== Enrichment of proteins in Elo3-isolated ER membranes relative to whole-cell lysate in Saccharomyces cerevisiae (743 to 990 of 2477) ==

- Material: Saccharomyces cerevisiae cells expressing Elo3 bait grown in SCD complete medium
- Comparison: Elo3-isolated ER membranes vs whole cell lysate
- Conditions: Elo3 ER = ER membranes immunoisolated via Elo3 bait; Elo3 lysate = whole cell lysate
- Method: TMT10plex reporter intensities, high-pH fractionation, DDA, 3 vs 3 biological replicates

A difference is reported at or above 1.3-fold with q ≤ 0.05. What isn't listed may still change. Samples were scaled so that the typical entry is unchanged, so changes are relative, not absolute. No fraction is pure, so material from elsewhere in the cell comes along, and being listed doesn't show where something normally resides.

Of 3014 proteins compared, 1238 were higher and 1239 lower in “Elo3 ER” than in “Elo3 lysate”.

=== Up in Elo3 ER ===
- Transmembrane 9 superfamily member 3 (TMN3); 13x
- Probable ATP-dependent permease (ADP1); 13x
- Mannan polymerase I complex VAN1 subunit (VAN1); 13x
- Vacuolar cation-transporting ATPase YPK9 (YPK9); 13x
- Peroxisomal membrane protein PEX13 (PEX13); 13x
- C-8 sterol isomerase ERG2 (ERG2); 13x
- 3-keto-steroid reductase ERG27 (ERG27); 13x
- Uncharacterized protein YPR063C (YPR063C); 13x
- Inorganic phosphate transporter PHO87 (PHO87); 13x
- Siderophore iron transporter ENB1 (ENB1); 13x
- V-type proton ATPase subunit a, vacuolar isoform (VPH1); 13x
- Uncharacterized vacuolar membrane protein YNL115C (YNL115C); 13x
- Structural protein MDM1 (MDM1); 13x
- Putative aldehyde dehydrogenase-like protein YHR039C (MSC7); 13x
- Protein OPY2 (OPY2); 13x
- Calcium-transporting ATPase 2 (PMC1); 13x
- Periplasmic acid trehalase ATH1 (ATH1); 13x
- Protein ZRG17 (ZRG17); 13x
- Golgi SNAP receptor complex member 1 (GOS1); 13x
- Low-affinity phosphate transporter PHO90 (PHO90); 13x
- Calcium-transporting ATPase 1 (PMR1); 13x
- VPS10 homolog 1 (VTH1); 13x
- Large ribosomal subunit protein eL18A (RPL18A); 13x
- Putative zinc metalloprotease TRE2 (TRE2); 13x
- Protein PNS1 (PNS1); 13x
- Polyamine transporter 1 (TPO1); 13x
- Ammonia transport outward protein 3 (ATO3); 12x
- ER-retained PMA1-suppressing protein 1 (EPS1); 12x
- Membrane-anchored lipid-binding protein LAM6 (LAM6); 12x
- High osmolarity signaling protein SHO1 (SHO1); 12x
- Mannan polymerase II complex ANP1 subunit (ANP1); 12x
- Protein SSO2 (SSO2); 12x
- Phospholipid-transporting ATPase NEO1 (NEO1); 12x
- Protein transport protein SFT2 (SFT2); 12x
- Uncharacterized protein RSN1 (RSN1); 12x
- Protein CCC1 (CCC1); 12x
- Putative multicopper oxidase GMC1 (GMC1); 12x
- Vacuolar transporter chaperone complex subunit 4 (VTC4); 12x
- Lipid droplet phospholipase 1 (LPL1); 12x
- Inorganic phosphate transporter PHO84 (PHO84); 12x
- Beta-glucan synthesis-associated protein SKN1 (SKN1); 12x
- Nucleus export protein BRL1 (BRL1); 12x
- Calcium-channel protein CCH1 (CCH1); 12x
- CUE domain-containing protein CUE4 (CUE4); 12x
- Protein CASP (COY1); 12x
- Vacuolar v-SNARE NYV1 (NYV1); 12x
- Protein MGA2 (MGA2); 12x
- Maintenance of telomere capping protein 4 (MTC4); 12x
- Dipeptidyl aminopeptidase A (STE13); 12x
- Iron transport multicopper oxidase FET5 (FET5); 12x
- Nucleoporin POM34 (POM34); 12x
- Dipeptidyl aminopeptidase B (DAP2); 12x
- Iron transporter SMF3 (SMF3); 12x
- Glucose N-acetyltransferase 1 (GNT1); 12x
- Uncharacterized protein YKL063C (YKL063C); 12x
- N-glycosylation protein EOS1 (EOS1); 12x
- Bud site selection protein 9 (BUD9); 12x
- High-affinity potassium transport protein (TRK1); 12x
- Alpha-1,3-mannosyltransferase MNT2 (MNT2); 12x
- Mannose 6-phosphate receptor-like protein 1 (MRL1); 12x
- Bax inhibitor 1 (BXI1); 12x
- V-type proton ATPase subunit a, Golgi isoform (STV1); 12x
- Putative endoplasmic reticulum mannosidase MNL2 (MNL2); 12x
- ATP-dependent permease PDR15 (PDR15); 12x
- Na(+)/H(+) antiporter (NHA1); 12x
- Regulator of phospholipase D SRF1 (SRF1); 11x
- Probable zinc transporter MSC2 (MSC2); 11x
- Vacuolar transporter chaperone 3 complex subunit 3 (VTC3); 11x
- Chitin synthase 1 (CHS1); 11x
- Branchpoint-bridging protein (MSL5); 11x
- Kexin (KEX2); 11x
- Dolichyl-diphosphooligosaccharide--protein glycosyltransferase subunit 1 (OST1); 11x
- Anion/proton exchange transporter GEF1 (GEF1); 11x
- t-SNARE VTI1 (VTI1); 11x
- Peroxisomal biogenesis factor 2 (PEX2); 11x
- Protein SSO1 (SSO1); 11x
- ADP,ATP carrier protein 2 (PET9); 11x
- Mannosyl phosphorylinositol ceramide synthase regulatory protein CSG2 (CSG2); 11x
- [PIN+] prion protein RNQ1 (RNQ1); 11x
- DSC E3 ubiquitin ligase complex subunit 2 (DSC2); 11x
- Vacuolar protein sorting/targeting protein VPS10 (PEP1); 11x
- Polyamine transporter TPO5 (TPO5); 11x
- Quinidine resistance protein 3 (QDR3); 11x
- Uncharacterized membrane protein YMR155W (YMR155W); 11x
- Bud site selection protein RAX1 (RAX1); 11x
- Protein STB2 (STB2); 11x
- Peroxisome assembly protein 22 (PEX22); 11x
- Oligomycin resistance ATP-dependent permease YOR1 (YOR1); 11x
- Protein FMP42 (FMP42); 11x
- Protein SNQ2 (SNQ2); 11x
- Vacuolar transporter chaperone complex subunit 1 (VTC1); 11x
- Vacuolar basic amino acid transporter 4 (VBA4); 11x
- Low-affinity glucose transporter HXT3 (HXT3); 11x
- Metal homeostatis protein BSD2 (BSD2); 11x
- Peroxisomal membrane protein PEX25 (PEX25); 11x
- UPF0744 protein YSC83 (YSC83); 11x
- Low-affinity glucose transporter HXT1 (HXT1); 11x
- Repressible alkaline phosphatase (PHO8); 11x
- Autophagy-related protein 27 (ATG27); 10x
- Pheromone alpha factor receptor (STE2); 10x
- Valine/tyrosine/tryptophan amino-acid permease 1 (TAT1); 10x
- Peptide transporter PTR2 (PTR2); 10x
- Oligopeptide transporter 1 (OPT1); 10x
- Congo red hypersensitive protein 2 (UTR2); 10x
- Cell wall integrity and stress response component 2 (WSC2); 10x
- Golgi apparatus membrane protein TVP38 (TVP38); 10x
- Mannan endo-1,6-alpha-mannosidase DFG5 (DFG5); 10x
- Uncharacterized membrane protein YLR326W (YLR326W); 10x
- Probable palmitoyltransferase AKR2 (AKR2); 10x
- Peroxisome biogenesis factor 10 (PEX10); 10x
- Heme-binding protein HMX1 (HMX1); 10x
- Peroxisomal membrane protein PEX14 (PEX14); 10x
- Dehydrodolichyl diphosphate synthase complex subunit RER2 (RER2); 10x
- ADIPOR-like receptor IZH3 (IZH3); 10x
- Protein YRO2 (YRO2); 10x
- Phosphatidylserine decarboxylase proenzyme 1, mitochondrial (PSD1); 10x
- Pheromone-processing carboxypeptidase KEX1 (KEX1); 10x
- Alpha-factor-transporting ATPase (STE6); 9.9x
- GTP-binding protein YPT31/YPT8 (YPT31); 9.9x
- Altered inheritance of mitochondria protein 20 (AIM20); 9.8x
- Inositolphosphotransferase 1 (IPT1); 9.8x
- Transmembrane protein 115 homolog (YOL107W); 9.8x
- Transcriptional repressor OPI1 (OPI1); 9.8x
- Ras-related protein SEC4 (SEC4); 9.7x

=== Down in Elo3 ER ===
- Succinate--CoA ligase [ADP-forming] subunit alpha, mitochondrial (LSC1); 4.2x
- Small ribosomal subunit protein eS26A (RPS26A); 4.2x
- Phosphoacetylglucosamine mutase (PCM1); 4.2x
- Small ribosomal subunit protein eS12 (RPS12); 4.2x
- Uncharacterized protein YBR085C-A (YBR085C-A); 4.2x
- U3 small nucleolar RNA-associated protein 13 (UTP13); 4.2x
- V-type proton ATPase subunit E (VMA4); 4.2x
- DNA-directed RNA polymerase I subunit RPA43 (RPA43); 4.1x
- Ribonucleoside-diphosphate reductase small chain 2 (RNR4); 4.1x
- Methylthioribose-1-phosphate isomerase (MRI1); 4.1x
- Small ribosomal subunit protein eS10B (RPS10B); 4.1x
- Ribosome biogenesis protein YTM1 (YTM1); 4.1x
- Monothiol glutaredoxin-3 (GRX3); 4.1x
- LSM complex subunit LSM7 (LSM7); 4.1x
- Isoamyl acetate-hydrolyzing esterase (IAH1); 4.1x
- Serine/arginine (SR)-type shuttling mRNA binding protein HRB1 (HRB1); 4.1x
- Protein FYV8 (FYV8); 4.1x
- Ribosome biogenesis protein 15 (NOP15); 4.1x
- ATP-dependent 6-phosphofructokinase subunit beta (PFK2); 4x
- Protein MAK11 (MAK11); 4x
- Histone H2B.2 (HTB2); 4x
- ATP synthase subunit epsilon, mitochondrial (ATP15); 4x
- Alpha,alpha-trehalose-phosphate synthase [UDP-forming] 56 kDa subunit (TPS1); 4x
- Pyruvate carboxylase 1 (PYC1); 4x
- Arginine--tRNA ligase, cytoplasmic (YDR341C); 4x
- Phospho-2-dehydro-3-deoxyheptonate aldolase, tyrosine-inhibited (ARO4); 4x
- Suppressor of kinetochore protein 1 (SKP1); 4x
- Eukaryotic translation initiation factor 2A (YGR054W); 4x
- DNA-binding protein RAP1 (RAP1); 4x
- Hydroxymethylglutaryl-CoA synthase (ERG13); 4x
- Histidine biosynthesis trifunctional protein (HIS4); 4x
- Epsin-2 (ENT2); 3.9x
- Probable ATP-dependent kinase TDA10 (TDA10); 3.9x
- Glutamine--tRNA ligase (GLN4); 3.9x
- Peptidyl-prolyl cis-trans isomerase CYP7 (CPR7); 3.9x
- Asparagine synthetase [glutamine-hydrolyzing] 1 (ASN1); 3.9x
- Large ribosomal subunit protein eL14A (RPL14A); 3.9x
- Alanine/arginine aminopeptidase (AAP1); 3.9x
- Spermidine synthase SPE3 (SPE3); 3.9x
- rRNA-processing protein FCF2 (FCF2); 3.9x
- D-3-phosphoglycerate dehydrogenase 1 (SER3); 3.9x
- Transcriptional regulatory protein UME1 (UME1); 3.9x
- Probable electron transfer flavoprotein subunit beta (CIR1); 3.9x
- Uncharacterized protein YER152C (YER152C); 3.9x
- Glutamate--tRNA ligase, cytoplasmic (GUS1); 3.9x
- Ribosomal RNA-processing protein 1 (RRP1); 3.8x
- Phosphatidylglycerol/phosphatidylinositol transfer protein (NPC2); 3.8x
- RNA-binding protein SRO9 (SRO9); 3.8x
- Ribosome biogenesis protein NSA1 (NSA1); 3.8x
- Aminopeptidase 2, mitochondrial (APE2); 3.8x
- Nucleoporin NSP1 (NSP1); 3.8x
- U3 small nucleolar RNA-associated protein 16 (BUD21); 3.8x
- Adenine deaminase (AAH1); 3.8x
- rRNA-processing protein EFG1 (EFG1); 3.8x
- Adenylosuccinate lyase (ADE13); 3.8x
- Protein LTV1 (LTV1); 3.8x
- Branched-chain-amino-acid aminotransferase, mitochondrial (BAT1); 3.8x
- Small ribosomal subunit protein mS27 (MRP13); 3.8x
- Eukaryotic translation initiation factor 5A-1 (HYP2); 3.8x
- AN1-type zinc finger protein TMC1 (TMC1); 3.8x
- Pre-mRNA-splicing factor CWC26 (BUD13); 3.8x
- Serine/threonine-protein phosphatase PP1-2 (GLC7); 3.8x
- Small ribosomal subunit protein eS1B (RPS1B); 3.8x
- Pre-mRNA-processing factor 19 (PRP19); 3.7x
- Transcriptional modulator WTM1 (WTM1); 3.7x
- Ubiquitin carboxyl-terminal hydrolase RPN11 (RPN11); 3.7x
- Argininosuccinate lyase (ARG4); 3.7x
- Arginyl-tRNA--protein transferase 1 (ATE1); 3.7x
- Protein arginine N-methyltransferase SFM1 (SFM1); 3.7x
- Ribosome biogenesis protein SSF2 (SSF2); 3.7x
- Sphingolipid long chain base-responsive protein LSP1 (LSP1); 3.7x
- Glycerol-1-phosphate phosphohydrolase 2 (GPP2); 3.6x
- Branched-chain-amino-acid aminotransferase, cytosolic (BAT2); 3.6x
- D-2-hydroxyglutarate--pyruvate transhydrogenase DLD3 (DLD3); 3.6x
- Cysteine proteinase 1, mitochondrial (LAP3); 3.6x
- Chorismate mutase (ARO7); 3.6x
- Acetyl-CoA hydrolase (ACH1); 3.6x
- Protein FMP16, mitochondrial (FMP16); 3.6x
- Damage-control phosphatase YMR027W (YMR027W); 3.6x
- Prefoldin subunit 3 (PAC10); 3.6x
- Uncharacterized protein YBR053C (YBR053C); 3.6x
- UTP--glucose-1-phosphate uridylyltransferase (UGP1); 3.6x
- Putative methyltransferase YGR283C (YGR283C); 3.6x
- Ubiquitin domain-containing protein DSK2 (DSK2); 3.6x
- Prefoldin subunit 6 (YKE2); 3.6x
- 25S rRNA (cytosine(2870)-C(5))-methyltransferase (NOP2); 3.6x
- Protein OPI10 (OPI10); 3.6x
- Dihydroorotate dehydrogenase (fumarate) (URA1); 3.6x
- Casein kinase II subunit alpha' (CKA2); 3.6x
- Large ribosomal subunit protein uL1A (RPL1A); 3.6x
- Oxygen-dependent coproporphyrinogen-III oxidase (HEM13); 3.6x
- Translation machinery-associated protein 46 (TMA46); 3.6x
- Multiprotein-bridging factor 1 (MBF1); 3.6x
- Small ribosomal subunit protein uS10 (RPS20); 3.5x
- Signal recognition particle subunit SEC65 (SEC65); 3.5x
- Large ribosomal subunit protein eL43A (RPL43A); 3.5x
- Cell wall assembly regulator SMI1 (SMI1); 3.5x
- tRNA (guanine(9)-N1)-methyltransferase (TRM10); 3.5x
- Eukaryotic translation initiation factor 2 subunit alpha (SUI2); 3.5x
- Ornithine aminotransferase (CAR2); 3.5x
- Uncharacterized protein YJR142W (YJR142W); 3.5x
- Homocitrate dehydratase, mitochondrial (ACO2); 3.5x
- Multifunctional tryptophan biosynthesis protein (TRP3); 3.5x
- Peptidyl-prolyl cis-trans isomerase (CPR1); 3.5x
- D-serine dehydratase (DSD1); 3.5x
- Eukaryotic translation initiation factor 5 (TIF5); 3.5x
- Resistance to glucose repression protein 1 (REG1); 3.5x
- Threonine--tRNA ligase, cytoplasmic (THS1); 3.5x
- Translation machinery-associated protein 17 (TMA17); 3.5x
- tRNA (guanine(37)-N(1))-methyltransferase (TRM5); 3.5x
- Transcriptional regulatory protein SAP30 (SAP30); 3.5x
- Transketolase 1 (TKL1); 3.5x
- Glycogen phosphorylase (GPH1); 3.5x
- Isocitrate dehydrogenase [NADP], mitochondrial (IDP1); 3.5x
- tRNA(Thr) (cytosine(32)-N(3))-methyltransferase (ABP140); 3.4x
- Uncharacterized trans-sulfuration enzyme YHR112C (YHR112C); 3.4x
- Sedoheptulose 1,7-bisphosphatase (SHB17); 3.4x
- Trans-aconitate 3-methyltransferase (TMT1); 3.4x
- Protein EAP1 (EAP1); 3.4x
- Ribosome-associated complex subunit SSZ1 (SSZ1); 3.4x
- UBX domain-containing protein 1 (SHP1); 3.4x
- Saccharopine dehydrogenase [NAD(+), L-lysine-forming] (LYS1); 3.4x
- Ribose-phosphate pyrophosphokinase 4 (PRS4); 3.4x
- Glutamate synthase [NADH] (GLT1); 3.4x